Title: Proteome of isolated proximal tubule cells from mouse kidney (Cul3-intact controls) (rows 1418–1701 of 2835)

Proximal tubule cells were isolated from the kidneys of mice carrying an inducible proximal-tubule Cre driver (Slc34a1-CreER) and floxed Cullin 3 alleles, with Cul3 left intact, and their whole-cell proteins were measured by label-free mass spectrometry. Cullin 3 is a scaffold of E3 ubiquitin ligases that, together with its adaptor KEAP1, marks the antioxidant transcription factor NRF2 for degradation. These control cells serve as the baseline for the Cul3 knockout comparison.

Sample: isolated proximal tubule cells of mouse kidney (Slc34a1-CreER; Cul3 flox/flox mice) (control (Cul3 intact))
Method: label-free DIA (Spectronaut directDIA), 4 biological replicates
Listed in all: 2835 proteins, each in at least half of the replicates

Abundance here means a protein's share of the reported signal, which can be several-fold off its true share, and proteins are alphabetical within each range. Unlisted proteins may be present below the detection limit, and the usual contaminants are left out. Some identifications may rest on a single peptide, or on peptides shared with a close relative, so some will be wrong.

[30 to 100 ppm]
Abcc4
Abi1
Abracl
Acin1
Acly
Acmsd
Acot3
Acot6
Acot7
Acyp2
Adam10
Afdn
Agfg2
Agk
Agpat3
Agps
Ahcyl1
Aif1l
Akr1e2
Apoa1
Arfip1
Arl1
Arl3
As3mt
Atp2b1
Atp6v0a1
Atp6v0c
Atpaf1
Baiap2
Banf1
Blmh
Bsnd
Bub1
C2cd2l
C6
Cab39
Cadm1
Cadm4
Cap1
Capg
Capzb
Cars2
Cbx1
Ccdc47
Clic5
Clint1
Clpb
Cobll1
Col6a3
Copb1
Copb2
Cox17
Cox19
Cpne1
Crocc
Csnk2b
Csrp2
Ctnna2
Dcakd
Ddc
Dguok
Dhtkd1
Dmac2l
Dnaja3
Dnajb11
Dnajc12
Dnajc3
Dtymk
Ehd4
Eif2s3x
Eif3c
Emc8
Enpp1
Enpp6
Entpd5
Ephx1
Eps8
Eps8l2
Ergic1
Erp44
Fabp4
Fam234a
Farp1
Farsb
Fbp2
Fermt2
Fggy
Fkbp15
Fkbp8
Gadd45gip1
Galnt11
Gclm
Gfm2
Ghitm
Glg1
Glrx
Glrx3
Glyr1
Got1
Gphn
Gpi
Gps1
Gpt2
Grsf1
Gss
Guf1
Hars2
Hccs
Hdgf
Hdhd5
Hebp1
Hmgb2
Hmgn1
Hnrnpul2
Hsd17b12
Hsd3b2
Hyou1
Icam1
Iqgap2
Isoc1
Itpr2
Iyd
Kansl1l
Kctd12
Khdrbs1
Khsrp
Lamtor3
Lgals1
Lgals3
Lgmn
Lims1
Lonp2
Lta4h
Macroh2a2
Maip1
Mcat
Mecp2
Mfge8
Mfng
Mia2
Mrpl13
Mrpl14
Mrpl20
Mrpl23
Mrpl3
Mrpl32
Mrpl45
Mrpl48
Mrpl49
Mrpl53
Mrpl55
Mrps21
Mrps24
Mrps30
Mrps35
Mrps7
Msrb2
Mtfp1
Mthfsl
Mtx1
Mup18/Mup6/Mup11
Mylk
Myo5b
Naca
Nap1l1
Nars1
Nedd4
Nid2
Nif3l1
Nop56
Npnt
Nt5c2
Nudt2
Nutf2
Pacsin2
Parp1
Parva
Pck2
Pdcd10
Pgrmc2
Pi4ka
Pkd2
Plec
Plekha7
Pol
Ppox
Ppt1
Prpf19
Prpf4
Psma3
Psma6
Psmc3
Psmc4
Psmc6
Psmd10
Psmd13
Psmd4
Psmd6
Ptges2
Ptges3
Ptrh2
Pura
Qprt
Qrsl1
Rab11fip3
Rab21
Rab24
Rap2b/Rap2a/Rap2c
Rbbp4
Rbm14
Rbm39
Rdh13
Reg3g
Retsat
Rhog
Rpl37a
Rpl8
Rpn2
Rps10
S100a13
Sar1b
Scamp3
Scly
Scpep1
Sec23ip
Sec61b
Sec62
Sfxn3
Slc12a9
Slc16a10
Slc22a1
Slc22a19
Slc22a28
Slc22a7
Slc25a23
Slc25a45
Slc27a4
Slc34a3
Smim20
Snrpd2
Snrpf
Snx9
Srsf1
Stip1
Stx3
Stx4
Stxbp3
Sult1c2
Syncrip
Tardbp
Tars2
Tcn2
Them7
Thnsl2
Timm10b
Timm21
Timm22
Timm44
Timm8b
Tln2
Tmed2
Tmed5
Tmpo
Tmsb4x
Tmx2
Tpcn1
Tpd52
Tpt1
Tra2b
Trappc2l
Trappc5
Trmu
Ttc7a
Txnl1
Txnrd2
Ubqln1
Ubr4
Uqcc2
Uqcc5
Vangl1
Vill
Vti1b
Wars2
Wdr1